Carboxypeptidase (CPY1), Candida albicans

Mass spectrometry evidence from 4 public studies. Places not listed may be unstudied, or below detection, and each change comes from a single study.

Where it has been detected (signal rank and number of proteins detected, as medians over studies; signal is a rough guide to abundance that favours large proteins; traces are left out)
- cultured cells [#540 of 3600 (3 studies, 490 to 960)]
- bone marrow-derived macrophages (Mus musculus with Candida albicans) [#4000 of 9300 (1 study)]

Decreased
- YNB-NAG vs YNB minimal medium — Candida albicans SC5314 cells — 2× (n=4)
- Spider medium vs YNB minimal medium — Candida albicans SC5314 cells — 2.9× (n=4)